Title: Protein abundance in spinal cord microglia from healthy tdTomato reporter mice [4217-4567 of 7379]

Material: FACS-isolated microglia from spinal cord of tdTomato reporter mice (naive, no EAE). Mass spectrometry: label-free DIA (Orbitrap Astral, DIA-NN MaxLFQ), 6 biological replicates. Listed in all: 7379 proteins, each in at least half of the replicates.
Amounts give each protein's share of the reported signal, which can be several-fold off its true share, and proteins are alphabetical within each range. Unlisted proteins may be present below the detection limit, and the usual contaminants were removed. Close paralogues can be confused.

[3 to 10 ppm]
gene	protein id	description
Aacs	Q9D2R0	Acetoacetyl-CoA synthetase
Aatf	Q9JKX4	Protein AATF
Actr8	Q8R2S9	Actin-related protein 8
Adarb1	Q91ZS8	Double-stranded RNA-specific editase 1
Agap3	Q8VHH5	Arf-GAP with GTPase, ANK repeat and PH domain-containing protein 3
Agfg1	Q8K2K6	Arf-GAP domain and FG repeat-containing protein 1
Akna	Q80VW7	Microtubule organization protein AKNA
Akr1c13	Q8VC28	Aldo-keto reductase family 1 member C13
Alg14	Q9D081	UDP-N-acetylglucosamine transferase subunit ALG14
Ambra1	A2AH22	Activating molecule in BECN1-regulated autophagy protein 1
Anapc5	Q8BTZ4	Anaphase-promoting complex subunit 5
Ap4m1	Q9JKC7	AP-4 complex subunit mu-1
Ap5z1	Q3U829	AP-5 complex subunit zeta-1
Araf	P04627	Serine/threonine-protein kinase A-Raf
Arap3	Q8R5G7	Arf-GAP with Rho-GAP domain, ANK repeat and PH domain-containing protein 3
Arfgap3	Q9D8S3	ADP-ribosylation factor GTPase-activating protein 3
Arhgap18	Q8K0Q5	Rho GTPase-activating protein 18
Arl11	Q6P3A9	ADP-ribosylation factor-like protein 11
Atad2	Q8CDM1	ATPase family AAA domain-containing protein 2
Atp11c	Q9QZW0	Phospholipid-transporting ATPase 11C
Atxn3	Q9CVD2	Ataxin-3
Becn1	O88597	Beclin-1
Bloc1s3	Q5U5M8	Biogenesis of lysosome-related organelles complex 1 subunit 3
Bltp2	Q5SYL3	Bridge-like lipid transfer protein family member 2
Borcs6	Q9D6W8	BLOC-1-related complex subunit 6
Bud13	Q8R149	BUD13 homolog
C2cd2l	Q80X80	Phospholipid transfer protein C2CD2L
Cab39l	Q9DB16	Calcium-binding protein 39-like
Cant1	Q8VCF1	Soluble calcium-activated nucleotidase 1
Cask	O70589	Peripheral plasma membrane protein CASK
Casp9	Q8C3Q9	Caspase-9
Cbx8	Q9QXV1	Chromobox protein homolog 8
Ccdc117	Q6PB51	Coiled-coil domain-containing protein 117
Ccm2	Q8K2Y9	Cerebral cavernous malformations protein 2 homolog
Ccnd1	P25322	G1/S-specific cyclin-D1
Ccnt2	Q7TQK0	Cyclin-T2
Ccny	Q8BGU5	Cyclin-Y
Cd151	O35566	CD151 antigen
Cd22	P35329	B-cell receptor CD22
Cdk1	P11440	Cyclin-dependent kinase 1
Cdk7	Q03147	Cyclin-dependent kinase 7
Cebpb	P28033	CCAAT/enhancer-binding protein beta
Cep41	Q99NF3	Centrosomal protein of 41 kDa
Cers5	Q9D6K9	Ceramide synthase 5
Cert1	Q9EQG9	Ceramide transfer protein
Cgas	Q8C6L5	Cyclic GMP-AMP synthase
Chek2	Q9Z265	Serine/threonine-protein kinase Chk2
Chmp2b	Q8BJF9	Charged multivesicular body protein 2b
Clcn4	Q61418	H(+)/Cl(-) exchange transporter 4
Cog2	Q921L5	Conserved oligomeric Golgi complex subunit 2
Commd10	Q8JZY2	COMM domain-containing protein 10
Commd3	Q63829	COMM domain-containing protein 3
Commd9	Q8K2Q0	COMM domain-containing protein 9
Cps1	Q8C196	Carbamoyl-phosphate synthase [ammonia], mitochondrial
Creld1	Q91XD7	Protein disulfide isomerase Creld1
Ctdspl2	Q8BG15	CTD small phosphatase-like protein 2
Ddah1	Q9CWS0	N(G),N(G)-dimethylarginine dimethylaminohydrolase 1
Ddx59	Q9DBN9	Probable ATP-dependent RNA helicase DDX59
Dennd1a	Q8K382	DENN domain-containing protein 1A
Derl2	Q8BNI4	Derlin-2
Dffa	O54786	DNA fragmentation factor subunit alpha
Dhrs3	O88876	Short-chain dehydrogenase/reductase 3
Dmxl1	Q6PNC0	DmX-like protein 1
Dmxl2	Q8BPN8	DmX-like protein 2
Dpp4	P28843	Dipeptidyl peptidase 4
Dpy19l4	A2AJQ3	Probable C-mannosyltransferase DPY19L4
Dtnbp1	Q91WZ8	Dysbindin
Eef1e1	Q9D1M4	Eukaryotic translation elongation factor 1 epsilon-1
Eif4e3	Q9DBB5	Eukaryotic translation initiation factor 4E type 3
Emsy	Q8BMB0	BRCA2-interacting transcriptional repressor EMSY
Esf1	Q3V1V3	ESF1 homolog
Esr1	P19785	Estrogen receptor
Eya3	P97480	Protein phosphatase EYA3
F2	P19221	Prothrombin
Fabp7	P51880	Fatty acid-binding protein, brain
Fah	P35505	Fumarylacetoacetase
Fbxo11	Q7TPD1	F-box only protein 11
Fbxo3	Q9DC63	F-box only protein 3
Fbxo38	Q8BMI0	F-box only protein 38
Fbxo4	Q8CHQ0	F-box only protein 4
Fbxo7	Q3U7U3	F-box only protein 7
Fbxw11	Q5SRY7	F-box/WD repeat-containing protein 11
Fchsd2	Q3USJ8	F-BAR and double SH3 domains protein 2
Fhl3	Q9R059	Four and a half LIM domains protein 3
Fn1	P11276	Fibronectin
Fra10ac1	Q8BP78	Protein FRA10AC1 homolog
Ftl1	P29391	Ferritin light chain 1
Fut8	Q9WTS2	Alpha-(1,6)-fucosyltransferase
Fxr2	Q9WVR4	RNA-binding protein FXR2
G6pc3	Q6NSQ9	Glucose-6-phosphatase 3
Galnt10	Q6P9S7	Polypeptide N-acetylgalactosaminyltransferase 10
Gan	Q8CA72	Gigaxonin
Gdap2	Q9DBL2	Ganglioside-induced differentiation-associated protein 2
Gdpd1	Q9CRY7	Lysophospholipase D GDPD1
Get4	Q9D1H7	Golgi to ER traffic protein 4 homolog
Ggcx	Q9QYC7	Vitamin K-dependent gamma-carboxylase
Ggt5	Q9Z2A9	Glutathione hydrolase 5 proenzyme
Gipc1	Q9Z0G0	PDZ domain-containing protein GIPC1
Glra1	Q64018	Glycine receptor subunit alpha-1
Gna11	P21278	Guanine nucleotide-binding protein subunit alpha-11
Gng2	P63213	Guanine nucleotide-binding protein G(I)/G(S)/G(O) subunit gamma-2
Gnpnat1	Q9JK38	Glucosamine 6-phosphate N-acetyltransferase
Gpam	Q61586	Glycerol-3-phosphate acyltransferase 1, mitochondrial
Gpm6b	P35803	Neuronal membrane glycoprotein M6-b
Gspt2	Q149F3	Eukaryotic peptide chain release factor GTP-binding subunit ERF3B
Gtf2f2	Q8R0A0	General transcription factor IIF subunit 2
Gtpbp8	Q9CY28	GTP-binding protein 8
Gxylt1	Q3UHH8	Glucoside xylosyltransferase 1
Helb	Q6NVF4	DNA helicase B
Herc2	Q4U2R1	E3 ubiquitin-protein ligase HERC2
Hip1	Q8VD75	Huntingtin-interacting protein 1
Hmgn5	Q9JL35	High mobility group nucleosome-binding domain-containing protein 5
Hpcal1	P62748	Hippocalcin-like protein 1
Ighm	P01872	Immunoglobulin heavy constant mu
Ighmbp2	P40694	DNA-binding protein SMUBP-2
Imp4	Q8VHZ7	U3 small nucleolar ribonucleoprotein protein IMP4
Impa2	Q91UZ5	Inositol monophosphatase 2
Ints15	Q8BGA7	Integrator complex subunit 15
Ints2	Q80UK8	Integrator complex subunit 2
Ints6	Q6PCM2	Integrator complex subunit 6
Ints6l	Q8BND4	Integrator complex subunit 6-like
Ints8	Q80V86	Integrator complex subunit 8
Iscu	Q9D7P6	Iron-sulfur cluster assembly enzyme ISCU
Itga5	P11688	Integrin alpha-5
Itpa	Q9D892	Inosine triphosphate pyrophosphatase
Jmjd6	Q9ERI5	Bifunctional arginine demethylase and lysyl-hydroxylase JMJD6
Kansl3	A2RSY1	KAT8 regulatory NSL complex subunit 3
Kcnab2	P62482	Voltage-gated potassium channel subunit beta-2
Kcnj2	P35561	Inward rectifier potassium channel 2
Kdm2b	Q6P1G2	Lysine-specific demethylase 2B
Kdm6a	O70546	Lysine-specific demethylase 6A
Kif21b	Q9QXL1	Kinesin-like protein KIF21B
Klhl25	Q8R2P1	Kelch-like protein 25
Kmt2a	P55200	Histone-lysine N-methyltransferase 2A
Kmt2d	Q6PDK2	Histone-lysine N-methyltransferase 2D
Kmt5b	Q3U8K7	Histone-lysine N-methyltransferase KMT5B
Kpna2	P52293	Importin subunit alpha-1
Krtcap2	Q5RL79	Dolichyl-diphosphooligosaccharide--protein glycosyltransferase subunit KCP2
Ldb1	P70662	LIM domain-binding protein 1
Lig4	Q8BTF7	DNA ligase 4
Lmbrd2	Q8C561	G-protein coupled receptor-associated protein LMBRD2
Lrrc41	Q8K1C9	Leucine-rich repeat-containing protein 41
Lrsam1	Q80ZI6	E3 ubiquitin-protein ligase LRSAM1
Mafg	O54790	Transcription factor MafG
Map1lc3b	Q9CQV6	Microtubule-associated protein 1 light chain 3 beta
Map3k3	Q61084	Mitogen-activated protein kinase kinase kinase 3
Map4k2	Q61161	Mitogen-activated protein kinase kinase kinase kinase 2
Maz	P56671	Myc-associated zinc finger protein
Mbtps2	Q8CHX6	Membrane-bound transcription factor site-2 protease
Mcl1	P97287	Induced myeloid leukemia cell differentiation protein Mcl-1 homolog
Me1	P06801	NADP-dependent malic enzyme
Med20	Q9R0X0	Mediator of RNA polymerase II transcription subunit 20
Med23	Q80YQ2	Mediator of RNA polymerase II transcription subunit 23
Med4	Q9CQA5	Mediator of RNA polymerase II transcription subunit 4
Mettl3	Q8C3P7	N(6)-adenosine-methyltransferase catalytic subunit METTL3
Mprip	P97434	Myosin phosphatase Rho-interacting protein
Mpv17	P19258	Mitochondrial inner membrane protein Mpv17
Mrpl20	Q9CQL4	Large ribosomal subunit protein bL20m
Mrpl24	Q9CQ06	Large ribosomal subunit protein uL24m
Mrpl27	Q99N92	Large ribosomal subunit protein bL27m
Mrpl4	Q9DCU6	Large ribosomal subunit protein uL4m
Mrpl48	Q8JZS9	Large ribosomal subunit protein mL48
Mrps22	Q9CXW2	Small ribosomal subunit protein mS22
Mrps5	Q99N87	Small ribosomal subunit protein uS5m
Msmo1	Q9CRA4	Methylsterol monooxygenase 1
Mtm1	Q9Z2C5	Myotubularin
Mtmr12	Q80TA6	Myotubularin-related protein 12
Mtmr2	Q9Z2D1	Phosphatidylinositol-3,5-bisphosphate 3-phosphatase MTMR2
Mtmr3	Q8K296	Phosphatidylinositol-3,5-bisphosphate 3-phosphatase MTMR3
Mtpap	Q9D0D3	Poly(A) RNA polymerase, mitochondrial
Myh14	Q6URW6	Myosin-14
Nabp2	Q8R2Y9	SOSS complex subunit B1
Nacc2	Q9DCM7	Nucleus accumbens-associated protein 2
Nav3	Q80TN7	Neuron navigator 3
Nbn	Q9R207	Nibrin
Ncdn	Q9Z0E0	Neurochondrin
Ndufa3	Q9CQ91	NADH dehydrogenase [ubiquinone] 1 alpha subcomplex subunit 3
Ndufb1	P0DN34	NADH dehydrogenase [ubiquinone] 1 beta subcomplex subunit 1
Nefl	P08551	Neurofilament light polypeptide
Nefm	P08553	Neurofilament medium polypeptide
Nfu1	Q9QZ23	NFU1 iron-sulfur cluster scaffold homolog, mitochondrial
Ngly1	Q9JI78	Peptide-N(4)-(N-acetyl-beta-glucosaminyl)asparagine amidase
Nherf1	P70441	Na(+)/H(+) exchange regulatory cofactor NHE-RF1
Nhlrc3	Q8CCH2	NHL repeat-containing protein 3
Nkap	Q9D0F4	NF-kappa-B-activating protein
Nktr	P30415	NK-tumor recognition protein
Nle1	Q8VEJ4	Notchless protein homolog 1
Nt5c3a	Q9D020	Cytosolic 5'-nucleotidase 3A
Nt5c3b	Q3UFY7	7-methylguanosine phosphate-specific 5'-nucleotidase
Nup50	Q9JIH2	Nuclear pore complex protein Nup50
Nup54	Q8BTS4	Nuclear pore complex protein Nup54
Nup62	Q63850	Nuclear pore glycoprotein p62
Orc1	Q9Z1N2	Origin recognition complex subunit 1
Patz1	Q5NBY9	POZ (BTB) and AT hook-containing zinc finger 1
Paxip1	Q6NZQ4	PAX-interacting protein 1
Pbxip1	Q3TVI8	Pre-B-cell leukemia transcription factor-interacting protein 1
Pdcd2	P46718	Programmed cell death protein 2
Pdcl	Q9DBX2	Phosducin-like protein
Pdp1	Q3UV70	[Pyruvate dehydrogenase [acetyl-transferring]]-phosphatase 1, mitochondrial
Pdpr	Q7TSQ8	Pyruvate dehydrogenase phosphatase regulatory subunit, mitochondrial
Pelo	Q80X73	Protein pelota homolog
Pex10	B1AUE5	Peroxisome biogenesis factor 10
Pex3	Q9QXY9	Peroxisomal biogenesis factor 3
Pgcka1	Q99K99	PDCD10 and GCKIII kinases-associated protein 1
Phf20l1	Q8CCJ9	PHD finger protein 20-like protein 1
Phf8	Q80TJ7	Histone lysine demethylase PHF8
Phkb	Q7TSH2	Phosphorylase b kinase regulatory subunit beta
Phkg2	Q9DB30	Phosphorylase b kinase gamma catalytic chain, liver/testis isoform
Pign	Q9R1S3	GPI ethanolamine phosphate transferase 1
Pitpnm1	O35954	Membrane-associated phosphatidylinositol transfer protein 1
Pkp1	P97350	Plakophilin-1
Plekhm2	Q80TQ5	Pleckstrin homology domain-containing family M member 2
Pltp	P55065	Phospholipid transfer protein
Pnpla7	A2AJ88	Patatin-like phospholipase domain-containing protein 7
Polr2d	Q9D7M8	DNA-directed RNA polymerase II subunit RPB4
Ppp1r2	Q9DCL8	Protein phosphatase inhibitor 2
Ppp1r8	Q8R3G1	Nuclear inhibitor of protein phosphatase 1
Prkch	P23298	Protein kinase C eta type
Prune1	Q8BIW1	Exopolyphosphatase PRUNE1
Psmg4	P0C7N9	Proteasome assembly chaperone 4
Ptpn18	Q61152	Tyrosine-protein phosphatase non-receptor type 18
Q6PIU9	Q6PIU9	Uncharacterized protein FLJ45252 homolog
Qrich1	Q3UA37	Transcriptional regulator QRICH1
Qsox2	Q3TMX7	Sulfhydryl oxidase 2
Rad1	Q9QWZ1	Cell cycle checkpoint protein RAD1
Ralbp1	Q62172	RalA-binding protein 1
Rb1cc1	Q9ESK9	RB1-inducible coiled-coil protein 1
Rbm12	Q8R4X3	RNA-binding protein 12
Rbm7	Q9CQT2	RNA-binding protein 7
Rbmx2	Q8R0F5	RNA-binding motif protein, X-linked 2
Rcn1	Q05186	Reticulocalbin-1
Rexo4	Q6PAQ4	RNA exonuclease 4
Rftn1	Q6A0D4	Raftlin
Rif1	Q6PR54	Telomere-associated protein RIF1
Ripk2	P58801	Receptor-interacting serine/threonine-protein kinase 2
Rmnd5a	Q80YQ8	E3 ubiquitin-protein ligase RMND5A
Rnf135	Q9CWS1	E3 ubiquitin-protein ligase RNF135
Rrm1	P07742	Ribonucleoside-diphosphate reductase large subunit
Rrp15	Q9CYX7	RRP15-like protein
Rrs1	Q9CYH6	Ribosome biogenesis regulatory protein homolog
Rsrp1	Q3UC65	Arginine/serine-rich protein 1
Rxra	P28700	Retinoic acid receptor RXR-alpha
Saal1	Q9D2C2	Protein SAAL1
Sap130	Q8BIH0	Histone deacetylase complex subunit SAP130
Scfd2	Q8BTY8	Sec1 family domain-containing protein 2
Scrn2	Q8VCA8	Secernin-2
Serhl	Q9EPB5	Serine hydrolase-like protein
Setd7	Q8VHL1	Histone-lysine N-methyltransferase SETD7
Shc1	P98083	SHC-transforming protein 1
Shmt1	P50431	Serine hydroxymethyltransferase, cytosolic
Siae	P70665	Sialate O-acetylesterase
Siglec1	Q62230	Sialoadhesin
Sigmar1	O55242	Sigma non-opioid intracellular receptor 1
Sirt1	Q923E4	NAD-dependent protein deacetylase sirtuin-1
Slc18b1	D3Z5L6	MFS-type transporter SLC18B1
Slc25a24	Q8BMD8	Mitochondrial adenyl nucleotide antiporter SLC25A24
Slc29a1	Q9JIM1	Equilibrative nucleoside transporter 1
Slc2a6	Q3UDF0	Solute carrier family 2, facilitated glucose transporter member 6
Slc35c1	Q8BLX4	GDP-fucose transporter 1
Slc6a9	P28571	Sodium- and chloride-dependent glycine transporter 1
Slu7	Q8BHJ9	Pre-mRNA-splicing factor SLU7
Smad4	P97471	Mothers against decapentaplegic homolog 4
Smcr8	Q3UMB5	Guanine nucleotide exchange protein SMCR8
Smg9	Q9DB90	Nonsense-mediated mRNA decay factor SMG9
Smurf2	A2A5Z6	E3 ubiquitin-protein ligase SMURF2
Snx30	Q8CE50	Sorting nexin-30
Spast	Q9QYY8	Spastin
Specc1l	Q2KN98	Cytospin-A
Spire1	Q52KF3	Protein spire homolog 1
Ssr2	Q9CPW5	Translocon-associated protein subunit beta
Stambp	Q9CQ26	STAM-binding protein
Surf1	P09925	Surfeit locus protein 1
Syvn1	Q9DBY1	E3 ubiquitin-protein ligase synoviolin
Taf2	Q8C176	Transcription initiation factor TFIID subunit 2
Tango2	P54797	Transport and Golgi organization 2 homolog
Tapt1	Q4VBD2	Transmembrane anterior posterior transformation protein 1
Tax1bp1	Q3UKC1	Tax1-binding protein 1 homolog
Tbc1d23	Q8K0F1	TBC1 domain family member 23
Tbc1d24	Q3UUG6	TBC1 domain family member 24
Tbce	Q8CIV8	Tubulin-specific chaperone E
Tent2	Q91YI6	Poly(A) RNA polymerase GLD2
Terf1	P70371	Telomeric repeat-binding factor 1
Tfe3	Q64092	Transcription factor E3
Tfrc	Q62351	Transferrin receptor protein 1
Thbs4	Q9Z1T2	Thrombospondin-4
Them6	Q80ZW2	Protein THEM6
Thg1l	Q9CY52	Probable tRNA(His) guanylyltransferase
Thoc7	Q7TMY4	THO complex subunit 7 homolog
Tia1	P52912	Cytotoxic granule associated RNA binding protein TIA1
Tigd2	Q0VBL1	Tigger transposable element-derived protein 2
Timm13	P62075	Mitochondrial import inner membrane translocase subunit Tim13
Timm8a1	Q9WVA2	Mitochondrial import inner membrane translocase subunit Tim8 A
Timmdc1	Q8BUY5	Complex I assembly factor TIMMDC1, mitochondrial
Tjp2	Q9Z0U1	Tight junction protein 2
Tlr12	Q6QNU9	Toll-like receptor 12
Tmco6	Q8BQX5	Transmembrane and coiled-coil domain-containing protein 6
Tmem126a	Q9D8Y1	Transmembrane protein 126A
Tmem161a	Q8VCA6	Transmembrane protein 161A
Tmem205	Q91XE8	Transmembrane protein 205
Tmem260	Q8BMD6	Protein O-mannosyl-transferase TMEM260
Tmem39b	Q810L4	Transmembrane protein 39B
Tmem86a	Q9D8N3	Lysoplasmalogenase TMEM86A
Tmtc3	Q8BRH0	Protein O-mannosyl-transferase TMTC3
Tom1	O88746	Target of Myb1 membrane trafficking protein
Tomm20	Q9DCC8	Mitochondrial import receptor subunit TOM20 homolog
Tor2a	Q8R1J9	Torsin-2A
Tpmt	O55060	Thiopurine S-methyltransferase
Tradd	Q3U0V2	Tumor necrosis factor receptor type 1-associated DEATH domain protein
Traf3	Q60803	TNF receptor-associated factor 3
Trappc14	Q3UTZ3	Trafficking protein particle complex subunit 14
Trappc2	Q9CQP2	Trafficking protein particle complex subunit 2
Trim26	Q99PN3	Tripartite motif-containing protein 26
Trim34a	Q99PP6	E3 ubiquitin-protein ligase TRIM34A
Trim41	Q5NCC3	E3 ubiquitin-protein ligase TRIM41
Trio	Q0KL02	Triple functional domain protein
Trip10	Q8CJ53	Cdc42-interacting protein 4
Trmt5	Q9D0C4	tRNA (guanine(37)-N(1))-methyltransferase
Trnau1ap	Q80VC6	tRNA selenocysteine 1-associated protein 1
Tsfm	Q9CZR8	Elongation factor Ts, mitochondrial
Tspan7	Q62283	Tetraspanin-7
Txnip	Q8BG60	Thioredoxin-interacting protein
Tyw1	Q8BJM7	S-adenosyl-L-methionine-dependent tRNA 4-demethylwyosine synthase TYW1
Ube2g2	P60605	Ubiquitin-conjugating enzyme E2 G2
Ube3c	Q80U95	Ubiquitin-protein ligase E3C
Ubl3	Q9Z2M6	Ubiquitin-like protein 3
Ubp1	Q811S7	Upstream-binding protein 1
Ubr3	Q5U430	E3 ubiquitin-protein ligase UBR3
Ubxn7	Q6P5G6	UBX domain-containing protein 7
Unc119	Q9Z2R6	Protein unc-119 homolog A
Unc45a	Q99KD5	Protein unc-45 homolog A
Utp25	Q8BTT6	U3 small nucleolar RNA-associated protein 25 homolog
Vcan	Q62059	Versican core protein
Vma22	Q8VE99	Vacuolar ATPase assembly protein VMA22
Vti1a	O89116	Vesicle transport through interaction with t-SNAREs homolog 1A
Wdr7	Q920I9	WD repeat-containing protein 7
Wdsub1	Q9D0I6	WD repeat, SAM and U-box domain-containing protein 1
Wtap	Q9ER69	Pre-mRNA-splicing regulator WTAP
Wwp2	Q9DBH0	NEDD4-like E3 ubiquitin-protein ligase WWP2
Xpc	P51612	DNA repair protein complementing XP-C cells homolog
Yeats4	Q9CR11	YEATS domain-containing protein 4
Ylpm1	Q9R0I7	YLP motif-containing protein 1
Ythdf1	P59326	YTH domain-containing family protein 1
Zc3h14	Q8BJ05	Zinc finger CCCH domain-containing protein 14
Zcchc10	Q9CX48	Zinc finger CCHC domain-containing protein 10
Zfp90	Q61967	Zinc finger protein 90
Zhx1	P70121	Zinc fingers and homeoboxes protein 1
Znf654	Q9DAU9	Zinc finger protein 654
Znf740	Q6NZQ6	Zinc finger protein 740
Znf771	Q8BJ90	Zinc finger protein 771
Znf865	Q3U3I9	Zinc finger protein 865
Zswim8	Q3UHH1	Zinc finger SWIM domain-containing protein 8